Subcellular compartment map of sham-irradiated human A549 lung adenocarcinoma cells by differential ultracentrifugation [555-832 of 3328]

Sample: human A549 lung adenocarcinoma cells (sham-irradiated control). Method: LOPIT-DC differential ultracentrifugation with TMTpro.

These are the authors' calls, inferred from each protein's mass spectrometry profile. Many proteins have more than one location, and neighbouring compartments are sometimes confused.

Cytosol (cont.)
{"gene": "FLNB", "accession": "O75369", "description": "Filamin-B", "note": ""}
{"gene": "FLNC", "accession": "Q14315", "description": "Filamin-C", "note": ""}
{"gene": "FN3KRP", "accession": "Q9HA64", "description": "Ketosamine-3-kinase", "note": ""}
{"gene": "FNBP1", "accession": "Q96RU3", "description": "Formin-binding protein 1", "note": ""}
{"gene": "FNTA", "accession": "P49354", "description": "Protein farnesyltransferase/geranylgeranyltransferase type-1 subunit alpha", "note": ""}
{"gene": "FNTB", "accession": "P49356", "description": "Protein farnesyltransferase subunit beta", "note": ""}
{"gene": "FOXK1", "accession": "P85037", "description": "Forkhead box protein K1", "note": ""}
{"gene": "FSCN1", "accession": "Q16658", "description": "Fascin", "note": ""}
{"gene": "FTH1", "accession": "P02794", "description": "Ferritin heavy chain", "note": ""}
{"gene": "FTO", "accession": "Q9C0B1", "description": "Alpha-ketoglutarate-dependent dioxygenase FTO", "note": ""}
{"gene": "G6PD", "accession": "P11413", "description": "Glucose-6-phosphate 1-dehydrogenase", "note": ""}
{"gene": "GALE", "accession": "Q14376", "description": "UDP-glucose 4-epimerase", "note": ""}
{"gene": "GALK1", "accession": "P51570", "description": "Galactokinase", "note": ""}
{"gene": "GALK2", "accession": "Q01415", "description": "N-acetylgalactosamine kinase", "note": ""}
{"gene": "GALM", "accession": "Q96C23", "description": "Galactose mutarotase", "note": ""}
{"gene": "GAMT", "accession": "Q14353", "description": "Guanidinoacetate N-methyltransferase", "note": ""}
{"gene": "GAN", "accession": "Q9H2C0", "description": "Gigaxonin", "note": ""}
{"gene": "GAPVD1", "accession": "Q14C86", "description": "GTPase-activating protein and VPS9 domain-containing protein 1", "note": "annotated in UniProt as membrane and endosome"}
{"gene": "GARS1", "accession": "P41250", "description": "Glycine--tRNA ligase", "note": ""}
{"gene": "GART", "accession": "P22102", "description": "Trifunctional purine biosynthetic protein adenosine-3", "note": ""}
{"gene": "GBE1", "accession": "Q04446", "description": "1,4-alpha-glucan-branching enzyme", "note": ""}
{"gene": "GBF1", "accession": "Q92538", "description": "Golgi-specific brefeldin A-resistance guanine nucleotide exchange factor 1", "note": ""}
{"gene": "GCLC", "accession": "P48506", "description": "Glutamate--cysteine ligase catalytic subunit", "note": ""}
{"gene": "GCLM", "accession": "P48507", "description": "Glutamate--cysteine ligase regulatory subunit", "note": ""}
{"gene": "GDI1", "accession": "P31150", "description": "Rab GDP dissociation inhibitor alpha", "note": ""}
{"gene": "GDI2", "accession": "P50395", "description": "Rab GDP dissociation inhibitor beta", "note": ""}
{"gene": "GET3", "accession": "O43681", "description": "ATPase GET3", "note": ""}
{"gene": "GET4", "accession": "Q7L5D6", "description": "Golgi to ER traffic protein 4 homolog", "note": ""}
{"gene": "GFPT1", "accession": "Q06210", "description": "Glutamine--fructose-6-phosphate aminotransferase [isomerizing] 1", "note": ""}
{"gene": "GFPT2", "accession": "O94808", "description": "Glutamine--fructose-6-phosphate aminotransferase [isomerizing] 2", "note": ""}
{"gene": "GFUS", "accession": "Q13630", "description": "GDP-L-fucose synthase", "note": ""}
{"gene": "GGA1", "accession": "Q9UJY5", "description": "ADP-ribosylation factor-binding protein GGA1", "note": "annotated in UniProt as Golgi and endosome membrane"}
{"gene": "GGA2", "accession": "Q9UJY4", "description": "ADP-ribosylation factor-binding protein GGA2", "note": "annotated in UniProt as Golgi and endosome membrane"}
{"gene": "GGCT", "accession": "O75223", "description": "Gamma-glutamylcyclotransferase", "note": ""}
{"gene": "GID8", "accession": "Q9NWU2", "description": "Glucose-induced degradation protein 8 homolog", "note": ""}
{"gene": "GLO1", "accession": "Q04760", "description": "Lactoylglutathione lyase", "note": ""}
{"gene": "GLOD4", "accession": "Q9HC38", "description": "Glyoxalase domain-containing protein 4", "note": "annotated in UniProt as mitochondrion"}
{"gene": "GLRX", "accession": "P35754", "description": "Glutaredoxin-1", "note": ""}
{"gene": "GLRX3", "accession": "O76003", "description": "Glutaredoxin-3", "note": ""}
{"gene": "GLTP", "accession": "Q9NZD2", "description": "Glycolipid transfer protein", "note": ""}
{"gene": "GMFB", "accession": "P60983", "description": "Glia maturation factor beta", "note": ""}
{"gene": "GMPPA", "accession": "Q96IJ6", "description": "Mannose-1-phosphate guanylyltransferase regulatory subunit alpha", "note": ""}
{"gene": "GMPPB", "accession": "Q9Y5P6", "description": "Mannose-1-phosphate guanylyltransferase catalytic subunit beta", "note": ""}
{"gene": "GMPR2", "accession": "Q9P2T1", "description": "GMP reductase 2", "note": ""}
{"gene": "GMPS", "accession": "P49915", "description": "GMP synthase [glutamine-hydrolyzing]", "note": ""}
{"gene": "GNE", "accession": "Q9Y223", "description": "Bifunctional UDP-N-acetylglucosamine 2-epimerase/N-acetylmannosamine kinase", "note": ""}
{"gene": "GNL1", "accession": "P36915", "description": "Guanine nucleotide-binding protein-like 1", "note": ""}
{"gene": "GNPDA1", "accession": "P46926", "description": "Glucosamine-6-phosphate deaminase 1", "note": ""}
{"gene": "GOLGA3", "accession": "Q08378", "description": "Golgin subfamily A member 3", "note": ""}
{"gene": "GON7", "accession": "Q9BXV9", "description": "EKC/KEOPS complex subunit GON7", "note": "annotated in UniProt as nucleus"}
{"gene": "GOPC", "accession": "Q9HD26", "description": "Golgi-associated PDZ and coiled-coil motif-containing protein", "note": ""}
{"gene": "GORASP2", "accession": "Q9H8Y8", "description": "Golgi reassembly-stacking protein 2", "note": "annotated in UniProt as Golgi and endoplasmic reticulum"}
{"gene": "GOT1", "accession": "P17174", "description": "Aspartate aminotransferase, cytoplasmic", "note": ""}
{"gene": "GPATCH2", "accession": "Q9NW75", "description": "G patch domain-containing protein 2", "note": "annotated in UniProt as nucleus and nucleolus"}
{"gene": "GPCPD1", "accession": "Q9NPB8", "description": "Glycerophosphocholine phosphodiesterase GPCPD1", "note": ""}
{"gene": "GPD1L", "accession": "Q8N335", "description": "Glycerol-3-phosphate dehydrogenase 1-like protein", "note": ""}
{"gene": "GPHN", "accession": "Q9NQX3", "description": "Gephyrin", "note": ""}
{"gene": "GPI", "accession": "P06744", "description": "Glucose-6-phosphate isomerase", "note": ""}
{"gene": "GPS1", "accession": "Q13098", "description": "COP9 signalosome complex subunit 1", "note": ""}
{"gene": "GRB2", "accession": "P62993", "description": "Growth factor receptor-bound protein 2", "note": ""}
{"gene": "GRHPR", "accession": "Q9UBQ7", "description": "Glyoxylate reductase/hydroxypyruvate reductase", "note": ""}
{"gene": "GRIPAP1", "accession": "Q4V328", "description": "GRIP1-associated protein 1", "note": "annotated in UniProt as early endosome membrane and recycling endosome membrane"}
{"gene": "GSDME", "accession": "O60443", "description": "Gasdermin-E", "note": ""}
{"gene": "GSPT1", "accession": "P15170", "description": "Eukaryotic peptide chain release factor GTP-binding subunit ERF3A", "note": ""}
{"gene": "GSPT2", "accession": "Q8IYD1", "description": "Eukaryotic peptide chain release factor GTP-binding subunit ERF3B", "note": ""}
{"gene": "GSR", "accession": "P00390", "description": "Glutathione reductase, mitochondrial", "note": ""}
{"gene": "GSS", "accession": "P48637", "description": "Glutathione synthetase", "note": ""}
{"gene": "GSTCD", "accession": "Q8NEC7", "description": "Glutathione S-transferase C-terminal domain-containing protein", "note": ""}
{"gene": "GSTM3", "accession": "P21266", "description": "Glutathione S-transferase Mu 3", "note": ""}
{"gene": "GSTO1", "accession": "P78417", "description": "Glutathione S-transferase omega-1", "note": ""}
{"gene": "GTF2F1", "accession": "P35269", "description": "General transcription factor IIF subunit 1", "note": "annotated in UniProt as nucleus"}
{"gene": "GTF2F2", "accession": "P13984", "description": "General transcription factor IIF subunit 2", "note": "annotated in UniProt as nucleus"}
{"gene": "HAT1", "accession": "O14929", "description": "Histone acetyltransferase type B catalytic subunit", "note": ""}
{"gene": "HDAC4", "accession": "P56524", "description": "Histone deacetylase 4", "note": ""}
{"gene": "HDAC6", "accession": "Q9UBN7", "description": "Protein deacetylase HDAC6", "note": ""}
{"gene": "HDDC2", "accession": "Q7Z4H3", "description": "5'-deoxynucleotidase HDDC2", "note": ""}
{"gene": "HDDC3", "accession": "Q8N4P3", "description": "Guanosine-3',5'-bis(diphosphate) 3'-pyrophosphohydrolase MESH1", "note": ""}
{"gene": "HDGF", "accession": "P51858", "description": "Hepatoma-derived growth factor", "note": ""}
{"gene": "HDGFL2", "accession": "Q7Z4V5", "description": "Hepatoma-derived growth factor-related protein 2", "note": ""}
{"gene": "HDHD2", "accession": "Q9H0R4", "description": "Haloacid dehalogenase-like hydrolase domain-containing protein 2", "note": ""}
{"gene": "HEATR3", "accession": "Q7Z4Q2", "description": "HEAT repeat-containing protein 3", "note": ""}
{"gene": "HEATR5A", "accession": "Q86XA9", "description": "HEAT repeat-containing protein 5A", "note": ""}
{"gene": "HEBP2", "accession": "Q9Y5Z4", "description": "Heme-binding protein 2", "note": ""}
{"gene": "HECTD1", "accession": "Q9ULT8", "description": "E3 ubiquitin-protein ligase HECTD1", "note": ""}
{"gene": "HERC4", "accession": "Q5GLZ8", "description": "Probable E3 ubiquitin-protein ligase HERC4", "note": ""}
{"gene": "HGH1", "accession": "Q9BTY7", "description": "Protein HGH1 homolog", "note": ""}
{"gene": "HIF1AN", "accession": "Q9NWT6", "description": "Hypoxia-inducible factor 1-alpha inhibitor", "note": ""}
{"gene": "HINT1", "accession": "P49773", "description": "Adenosine 5'-monophosphoramidase HINT1", "note": ""}
{"gene": "HMBS", "accession": "P08397", "description": "Porphobilinogen deaminase", "note": ""}
{"gene": "HPCAL1", "accession": "P37235", "description": "Hippocalcin-like protein 1", "note": "annotated in UniProt as membrane"}
{"gene": "HPRT1", "accession": "P00492", "description": "Hypoxanthine-guanine phosphoribosyltransferase", "note": ""}
{"gene": "HS1BP3", "accession": "Q53T59", "description": "HCLS1-binding protein 3", "note": ""}
{"gene": "HSBP1", "accession": "O75506", "description": "Heat shock factor-binding protein 1", "note": "annotated in UniProt as nucleus"}
{"gene": "HSF1", "accession": "Q00613", "description": "Heat shock factor protein 1", "note": ""}
{"gene": "HSP90AA1", "accession": "P07900", "description": "Heat shock protein HSP 90-alpha", "note": ""}
{"gene": "HSP90AB1", "accession": "P08238", "description": "Heat shock protein HSP 90-beta", "note": ""}
{"gene": "HSP90AB4P", "accession": "Q58FF6", "description": "Putative heat shock protein HSP 90-beta 4", "note": ""}
{"gene": "HSPA1A", "accession": "P0DMV8", "description": "Heat shock 70 kDa protein 1A", "note": ""}
{"gene": "HSPA2", "accession": "P54652", "description": "Heat shock-related 70 kDa protein 2", "note": ""}
{"gene": "HSPA4", "accession": "P34932", "description": "Heat shock 70 kDa protein 4", "note": ""}
{"gene": "HSPA4L", "accession": "O95757", "description": "Heat shock 70 kDa protein 4L", "note": ""}
{"gene": "HSPA8", "accession": "P11142", "description": "Heat shock cognate 71 kDa protein", "note": ""}
{"gene": "HSPB1", "accession": "P04792", "description": "Heat shock protein beta-1", "note": ""}
{"gene": "HSPBP1", "accession": "Q9NZL4", "description": "Hsp70-binding protein 1", "note": ""}
{"gene": "HSPH1", "accession": "Q92598", "description": "Heat shock protein 105 kDa", "note": ""}
{"gene": "HUWE1", "accession": "Q7Z6Z7", "description": "E3 ubiquitin-protein ligase HUWE1", "note": ""}
{"gene": "IAH1", "accession": "Q2TAA2", "description": "Isoamyl acetate-hydrolyzing esterase 1 homolog", "note": ""}
{"gene": "IDE", "accession": "P14735", "description": "Insulin-degrading enzyme", "note": ""}
{"gene": "IDH1", "accession": "O75874", "description": "Isocitrate dehydrogenase [NADP] cytoplasmic", "note": ""}
{"gene": "IDI1", "accession": "Q13907", "description": "Isopentenyl-diphosphate Delta-isomerase 1", "note": "annotated in UniProt as peroxisome"}
{"gene": "IFI35", "accession": "P80217", "description": "Interferon-induced 35 kDa protein", "note": ""}
{"gene": "IFT27", "accession": "Q9BW83", "description": "Intraflagellar transport protein 27 homolog", "note": ""}
{"gene": "IGBP1", "accession": "P78318", "description": "Immunoglobulin-binding protein 1", "note": ""}
{"gene": "IKBKB", "accession": "O14920", "description": "Inhibitor of nuclear factor kappa-B kinase subunit beta", "note": ""}
{"gene": "IKBKG", "accession": "Q9Y6K9", "description": "NF-kappa-B essential modulator", "note": ""}
{"gene": "IL18", "accession": "Q14116", "description": "Interleukin-18", "note": ""}
{"gene": "IMPA1", "accession": "P29218", "description": "Inositol monophosphatase 1", "note": ""}
{"gene": "IMPDH1", "accession": "P20839", "description": "Inosine-5'-monophosphate dehydrogenase 1", "note": ""}
{"gene": "IMPDH2", "accession": "P12268", "description": "Inosine-5'-monophosphate dehydrogenase 2", "note": ""}
{"gene": "IMUP", "accession": "Q9GZP8", "description": "Immortalization up-regulated protein", "note": "annotated in UniProt as nucleus"}
{"gene": "IPO4", "accession": "Q8TEX9", "description": "Importin-4", "note": ""}
{"gene": "IPO5", "accession": "O00410", "description": "Importin-5", "note": ""}
{"gene": "IPO7", "accession": "O95373", "description": "Importin-7", "note": ""}
{"gene": "IPO9", "accession": "Q96P70", "description": "Importin-9", "note": ""}
{"gene": "IQGAP1", "accession": "P46940", "description": "Ras GTPase-activating-like protein IQGAP1", "note": ""}
{"gene": "IRF3", "accession": "Q14653", "description": "Interferon regulatory factor 3", "note": ""}
{"gene": "IRGQ", "accession": "Q8WZA9", "description": "Immunity-related GTPase family Q protein", "note": ""}
{"gene": "IRS2", "accession": "Q9Y4H2", "description": "Insulin receptor substrate 2", "note": ""}
{"gene": "ISOC1", "accession": "Q96CN7", "description": "Isochorismatase domain-containing protein 1", "note": ""}
{"gene": "ISYNA1", "accession": "Q9NPH2", "description": "Inositol-3-phosphate synthase 1", "note": ""}
{"gene": "ITPA", "accession": "Q9BY32", "description": "Inosine triphosphate pyrophosphatase", "note": ""}
{"gene": "ITPK1", "accession": "Q13572", "description": "Inositol-tetrakisphosphate 1-kinase", "note": ""}
{"gene": "IVNS1ABP", "accession": "Q9Y6Y0", "description": "Influenza virus NS1A-binding protein", "note": ""}
{"gene": "IWS1", "accession": "Q96ST2", "description": "Protein IWS1 homolog", "note": "annotated in UniProt as nucleus"}
{"gene": "JMJD6", "accession": "Q6NYC1", "description": "Bifunctional arginine demethylase and lysyl-hydroxylase JMJD6", "note": ""}
{"gene": "JPT1", "accession": "Q9UK76", "description": "Jupiter microtubule associated homolog 1", "note": ""}
{"gene": "KIAA1143", "accession": "Q96AT1", "description": "Uncharacterized protein KIAA1143", "note": ""}
{"gene": "KIF21A", "accession": "Q7Z4S6", "description": "Kinesin-like protein KIF21A", "note": ""}
{"gene": "KLC1", "accession": "Q07866", "description": "Kinesin light chain 1", "note": ""}
{"gene": "KLC4", "accession": "Q9NSK0", "description": "Kinesin light chain 4", "note": ""}
{"gene": "KNTC1", "accession": "P50748", "description": "Kinetochore-associated protein 1", "note": ""}
{"gene": "KPNA1", "accession": "P52294", "description": "Importin subunit alpha-5", "note": ""}
{"gene": "KPNA2", "accession": "P52292", "description": "Importin subunit alpha-1", "note": ""}
{"gene": "KPNA3", "accession": "O00505", "description": "Importin subunit alpha-4", "note": ""}
{"gene": "KPNA4", "accession": "O00629", "description": "Importin subunit alpha-3", "note": ""}
{"gene": "KPNA6", "accession": "O60684", "description": "Importin subunit alpha-7", "note": ""}
{"gene": "KPNB1", "accession": "Q14974", "description": "Importin subunit beta-1", "note": ""}
{"gene": "KYNU", "accession": "Q16719", "description": "Kynureninase", "note": ""}
{"gene": "L3HYPDH", "accession": "Q96EM0", "description": "Trans-3-hydroxy-L-proline dehydratase", "note": ""}
{"gene": "LAGE3", "accession": "Q14657", "description": "EKC/KEOPS complex subunit LAGE3", "note": ""}
{"gene": "LARS1", "accession": "Q9P2J5", "description": "Leucine--tRNA ligase, cytoplasmic", "note": ""}
{"gene": "LASP1", "accession": "Q14847", "description": "LIM and SH3 domain protein 1", "note": ""}
{"gene": "LDHA", "accession": "P00338", "description": "L-lactate dehydrogenase A chain", "note": ""}
{"gene": "LDHB", "accession": "P07195", "description": "L-lactate dehydrogenase B chain", "note": ""}
{"gene": "LEO1", "accession": "Q8WVC0", "description": "RNA polymerase-associated protein LEO1", "note": "annotated in UniProt as nucleus"}
{"gene": "LGALS1", "accession": "P09382", "description": "Galectin-1", "note": ""}
{"gene": "LGALSL", "accession": "Q3ZCW2", "description": "Galectin-related protein", "note": ""}
{"gene": "LIG1", "accession": "P18858", "description": "DNA ligase 1", "note": "annotated in UniProt as nucleus"}
{"gene": "LIMCH1", "accession": "Q9UPQ0", "description": "LIM and calponin homology domains-containing protein 1", "note": ""}
{"gene": "LIMD1", "accession": "Q9UGP4", "description": "LIM domain-containing protein 1", "note": ""}
{"gene": "LMCD1", "accession": "Q9NZU5", "description": "LIM and cysteine-rich domains protein 1", "note": ""}
{"gene": "LPP", "accession": "Q93052", "description": "Lipoma-preferred partner", "note": ""}
{"gene": "LRBA", "accession": "P50851", "description": "Lipopolysaccharide-responsive and beige-like anchor protein", "note": "annotated in UniProt as cell membrane and endoplasmic reticulum"}
{"gene": "LRRC14", "accession": "Q15048", "description": "Leucine-rich repeat-containing protein 14", "note": ""}
{"gene": "LRRC20", "accession": "Q8TCA0", "description": "Leucine-rich repeat-containing protein 20", "note": ""}
{"gene": "LRSAM1", "accession": "Q6UWE0", "description": "E3 ubiquitin-protein ligase LRSAM1", "note": ""}
{"gene": "LTA4H", "accession": "P09960", "description": "Leukotriene A-4 hydrolase", "note": ""}
{"gene": "LUC7L", "accession": "Q9NQ29", "description": "Putative RNA-binding protein Luc7-like 1", "note": ""}
{"gene": "LUC7L2", "accession": "Q9Y383", "description": "Putative RNA-binding protein Luc7-like 2", "note": "annotated in UniProt as nucleus and nucleoplasm"}
{"gene": "LYPLA2", "accession": "O95372", "description": "Acyl-protein thioesterase 2", "note": ""}
{"gene": "LZIC", "accession": "Q8WZA0", "description": "Protein LZIC", "note": ""}
{"gene": "LZTFL1", "accession": "Q9NQ48", "description": "Leucine zipper transcription factor-like protein 1", "note": ""}
{"gene": "MAD2L1", "accession": "Q13257", "description": "Mitotic spindle assembly checkpoint protein MAD2A", "note": ""}
{"gene": "MAGED2", "accession": "Q9UNF1", "description": "Melanoma-associated antigen D2", "note": ""}
{"gene": "MALT1", "accession": "Q9UDY8", "description": "Mucosa-associated lymphoid tissue lymphoma translocation protein 1", "note": ""}
{"gene": "MAN2C1", "accession": "Q9NTJ4", "description": "Alpha-mannosidase 2C1", "note": ""}
{"gene": "MAP2K1", "accession": "Q02750", "description": "Dual specificity mitogen-activated protein kinase kinase 1", "note": ""}
{"gene": "MAP2K2", "accession": "P36507", "description": "Dual specificity mitogen-activated protein kinase kinase 2", "note": ""}
{"gene": "MAP2K4", "accession": "P45985", "description": "Dual specificity mitogen-activated protein kinase kinase 4", "note": ""}
{"gene": "MAP2K6", "accession": "P52564", "description": "Dual specificity mitogen-activated protein kinase kinase 6", "note": ""}
{"gene": "MAPK1", "accession": "P28482", "description": "Mitogen-activated protein kinase 1", "note": ""}
{"gene": "MAPK14", "accession": "Q16539", "description": "Mitogen-activated protein kinase 14", "note": ""}
{"gene": "MAPK8", "accession": "P45983", "description": "Mitogen-activated protein kinase 8", "note": ""}
{"gene": "MAPKAPK2", "accession": "P49137", "description": "MAP kinase-activated protein kinase 2", "note": ""}
{"gene": "MAPRE1", "accession": "Q15691", "description": "Microtubule-associated protein RP/EB family member 1", "note": ""}
{"gene": "MAT2A", "accession": "P31153", "description": "S-adenosylmethionine synthase isoform type-2", "note": ""}
{"gene": "MAT2B", "accession": "Q9NZL9", "description": "Methionine adenosyltransferase 2 subunit beta", "note": ""}
{"gene": "MCM2", "accession": "P49736", "description": "DNA replication licensing factor MCM2", "note": "annotated in UniProt as nucleus and chromosome"}
{"gene": "MCM7", "accession": "P33993", "description": "DNA replication licensing factor MCM7", "note": "annotated in UniProt as nucleus and chromosome"}
{"gene": "MCMBP", "accession": "Q9BTE3", "description": "Mini-chromosome maintenance complex-binding protein", "note": "annotated in UniProt as nucleus"}
{"gene": "MDH1", "accession": "P40925", "description": "Malate dehydrogenase, cytoplasmic", "note": ""}
{"gene": "ME1", "accession": "P48163", "description": "NADP-dependent malic enzyme", "note": ""}
{"gene": "MEMO1", "accession": "Q9Y316", "description": "Protein MEMO1", "note": ""}
{"gene": "METTL1", "accession": "Q9UBP6", "description": "tRNA (guanine-N(7)-)-methyltransferase", "note": "annotated in UniProt as nucleus"}
{"gene": "METTL14", "accession": "Q9HCE5", "description": "N(6)-adenosine-methyltransferase non-catalytic subunit METTL14", "note": "annotated in UniProt as nucleus"}
{"gene": "METTL26", "accession": "Q96S19", "description": "Methyltransferase-like 26", "note": ""}
{"gene": "MID1IP1", "accession": "Q9NPA3", "description": "Mid1-interacting protein 1", "note": ""}
{"gene": "MIEN1", "accession": "Q9BRT3", "description": "Migration and invasion enhancer 1", "note": ""}
{"gene": "MIF", "accession": "P14174", "description": "Macrophage migration inhibitory factor", "note": ""}
{"gene": "MMS19", "accession": "Q96T76", "description": "MMS19 nucleotide excision repair protein homolog", "note": ""}
{"gene": "MON2", "accession": "Q7Z3U7", "description": "Protein MON2 homolog", "note": "annotated in UniProt as early endosome membrane"}
{"gene": "MPI", "accession": "P34949", "description": "Mannose-6-phosphate isomerase", "note": ""}
{"gene": "MRI1", "accession": "Q9BV20", "description": "Methylthioribose-1-phosphate isomerase", "note": ""}
{"gene": "MSTO1", "accession": "Q9BUK6", "description": "Protein misato homolog 1", "note": ""}
{"gene": "MT1X", "accession": "P80297", "description": "Metallothionein-1X", "note": ""}
{"gene": "MTPN", "accession": "P58546", "description": "Myotrophin", "note": ""}
{"gene": "MVK", "accession": "Q03426", "description": "Mevalonate kinase", "note": ""}
{"gene": "MYD88", "accession": "Q99836", "description": "Myeloid differentiation primary response protein MyD88", "note": ""}
{"gene": "MYG1", "accession": "Q9HB07", "description": "MYG1 exonuclease", "note": "annotated in UniProt as nucleus and nucleoplasm"}
{"gene": "MYH10", "accession": "P35580", "description": "Myosin-10", "note": "annotated in UniProt as cell projection and lamellipodium"}
{"gene": "MYH14", "accession": "Q7Z406", "description": "Myosin-14", "note": ""}
{"gene": "MYH9", "accession": "P35579", "description": "Myosin-9", "note": ""}
{"gene": "MYL12B", "accession": "O14950", "description": "Myosin regulatory light chain 12B", "note": ""}
{"gene": "MYL6", "accession": "P60660", "description": "Myosin light polypeptide 6", "note": ""}
{"gene": "MYL9", "accession": "P24844", "description": "Myosin regulatory light polypeptide 9", "note": ""}
{"gene": "MYLK2", "accession": "Q9H1R3", "description": "Myosin light chain kinase 2, skeletal/cardiac muscle", "note": ""}
{"gene": "MYO6", "accession": "Q9UM54", "description": "Unconventional myosin-VI", "note": ""}
{"gene": "MYO9B", "accession": "Q13459", "description": "Unconventional myosin-IXb", "note": ""}
{"gene": "Mgu", "accession": "P10746", "description": "Uroporphyrinogen-III synthase", "note": ""}
{"gene": "NADSYN1", "accession": "Q6IA69", "description": "Glutamine-dependent NAD(+) synthetase", "note": ""}
{"gene": "NAE1", "accession": "Q13564", "description": "NEDD8-activating enzyme E1 regulatory subunit", "note": "annotated in UniProt as cell membrane"}
{"gene": "NAGK", "accession": "Q9UJ70", "description": "N-acetyl-D-glucosamine kinase", "note": ""}
{"gene": "NAMPT", "accession": "P43490", "description": "Nicotinamide phosphoribosyltransferase", "note": ""}
{"gene": "NANS", "accession": "Q9NR45", "description": "N-acetylneuraminate-9-phosphate synthase", "note": ""}
{"gene": "NAP1L1", "accession": "P55209", "description": "Nucleosome assembly protein 1-like 1", "note": ""}
{"gene": "NAP1L4", "accession": "Q99733", "description": "Nucleosome assembly protein 1-like 4", "note": ""}
{"gene": "NARS1", "accession": "O43776", "description": "Asparagine--tRNA ligase, cytoplasmic", "note": ""}
{"gene": "NASP", "accession": "P49321", "description": "Nuclear autoantigenic sperm protein", "note": ""}
{"gene": "NAT1", "accession": "P18440", "description": "Arylamine N-acetyltransferase 1", "note": ""}
{"gene": "NAXE", "accession": "Q8NCW5", "description": "NAD(P)H-hydrate epimerase", "note": "annotated in UniProt as mitochondrion and secreted"}
{"gene": "NCDN", "accession": "Q9UBB6", "description": "Neurochondrin", "note": ""}
{"gene": "NCK1", "accession": "P16333", "description": "SH2/SH3 adapter protein NCK1", "note": ""}
{"gene": "NCOA2", "accession": "Q15596", "description": "Nuclear receptor coactivator 2", "note": "annotated in UniProt as nucleus"}
{"gene": "NCOA7", "accession": "Q8NI08", "description": "Nuclear receptor coactivator 7", "note": "annotated in UniProt as nucleus"}
{"gene": "NDRG1", "accession": "Q92597", "description": "Protein NDRG1", "note": ""}
{"gene": "NDRG3", "accession": "Q9UGV2", "description": "Protein NDRG3", "note": ""}
{"gene": "NDST1", "accession": "P52848", "description": "Bifunctional heparan sulfate N-deacetylase/N-sulfotransferase 1", "note": "annotated in UniProt as Golgi"}
{"gene": "NEDD4", "accession": "P46934", "description": "E3 ubiquitin-protein ligase NEDD4", "note": ""}
{"gene": "NEK9", "accession": "Q8TD19", "description": "Serine/threonine-protein kinase Nek9", "note": ""}
{"gene": "NFKB1", "accession": "P19838", "description": "Nuclear factor NF-kappa-B p105 subunit", "note": ""}
{"gene": "NFKB2", "accession": "Q00653", "description": "Nuclear factor NF-kappa-B p100 subunit", "note": ""}
{"gene": "NFKBIB", "accession": "Q15653", "description": "NF-kappa-B inhibitor beta", "note": ""}
{"gene": "NGLY1", "accession": "Q96IV0", "description": "Peptide-N(4)-(N-acetyl-beta-glucosaminyl)asparagine amidase", "note": ""}
{"gene": "NHLRC2", "accession": "Q8NBF2", "description": "NHL repeat-containing protein 2", "note": ""}
{"gene": "NIBAN1", "accession": "Q9BZQ8", "description": "Protein Niban 1", "note": ""}
{"gene": "NIBAN2", "accession": "Q96TA1", "description": "Protein Niban 2", "note": ""}
{"gene": "NIF3L1", "accession": "Q9GZT8", "description": "NIF3-like protein 1", "note": ""}
{"gene": "NIT1", "accession": "Q86X76", "description": "Deaminated glutathione amidase", "note": ""}
{"gene": "NIT2", "accession": "Q9NQR4", "description": "Omega-amidase NIT2", "note": ""}
{"gene": "NLRP2", "accession": "Q9NX02", "description": "NACHT, LRR and PYD domains-containing protein 2", "note": ""}
{"gene": "NME1", "accession": "P15531", "description": "Nucleoside diphosphate kinase A", "note": ""}
{"gene": "NME2", "accession": "P22392", "description": "Nucleoside diphosphate kinase B", "note": ""}
{"gene": "NMI", "accession": "Q13287", "description": "N-myc-interactor", "note": ""}
{"gene": "NNMT", "accession": "P40261", "description": "Nicotinamide N-methyltransferase", "note": ""}
{"gene": "NOL3", "accession": "O60936", "description": "Nucleolar protein 3", "note": ""}
{"gene": "NOX5", "accession": "Q96PH1", "description": "NADPH oxidase 5", "note": "annotated in UniProt as endoplasmic reticulum and cell membrane"}
{"gene": "NPEPL1", "accession": "Q8NDH3", "description": "Probable aminopeptidase NPEPL1", "note": ""}
{"gene": "NPEPPS", "accession": "P55786", "description": "Puromycin-sensitive aminopeptidase", "note": ""}
{"gene": "NR3C1", "accession": "P04150", "description": "Glucocorticoid receptor", "note": ""}
{"gene": "NRBP1", "accession": "Q9UHY1", "description": "Nuclear receptor-binding protein", "note": ""}
{"gene": "NRDC", "accession": "O43847", "description": "Nardilysin", "note": "annotated in UniProt as mitochondrion and cell projection"}
{"gene": "NSFL1C", "accession": "Q9UNZ2", "description": "NSFL1 cofactor p47", "note": ""}
{"gene": "NSUN2", "accession": "Q08J23", "description": "RNA cytosine C(5)-methyltransferase NSUN2", "note": ""}
{"gene": "NT5C", "accession": "Q8TCD5", "description": "5'(3')-deoxyribonucleotidase, cytosolic type", "note": ""}
{"gene": "NT5C2", "accession": "P49902", "description": "Cytosolic purine 5'-nucleotidase", "note": ""}
{"gene": "NT5DC1", "accession": "Q5TFE4", "description": "5'-nucleotidase domain-containing protein 1", "note": ""}
{"gene": "NUB1", "accession": "Q9Y5A7", "description": "NEDD8 ultimate buster 1", "note": "annotated in UniProt as nucleus"}
{"gene": "NUBP1", "accession": "P53384", "description": "Cytosolic Fe-S cluster assembly factor NUBP1", "note": ""}
{"gene": "NUBP2", "accession": "Q9Y5Y2", "description": "Cytosolic Fe-S cluster assembly factor NUBP2", "note": ""}
{"gene": "NUCKS1", "accession": "Q9H1E3", "description": "Nuclear ubiquitous casein and cyclin-dependent kinase substrate 1", "note": "annotated in UniProt as nucleus and chromosome"}
{"gene": "NUDC", "accession": "Q9Y266", "description": "Nuclear migration protein nudC", "note": ""}
{"gene": "NUDCD1", "accession": "Q96RS6", "description": "NudC domain-containing protein 1", "note": ""}
{"gene": "NUDCD2", "accession": "Q8WVJ2", "description": "NudC domain-containing protein 2", "note": ""}
{"gene": "NUDCD3", "accession": "Q8IVD9", "description": "NudC domain-containing protein 3", "note": ""}
{"gene": "NUDT1", "accession": "P36639", "description": "Oxidized purine nucleoside triphosphate hydrolase", "note": ""}
{"gene": "NUDT2", "accession": "P50583", "description": "Bis(5'-nucleosyl)-tetraphosphatase [asymmetrical]", "note": ""}
{"gene": "NUDT3", "accession": "O95989", "description": "Diphosphoinositol polyphosphate phosphohydrolase 1", "note": ""}
{"gene": "NUDT4", "accession": "Q9NZJ9", "description": "Diphosphoinositol polyphosphate phosphohydrolase 2", "note": ""}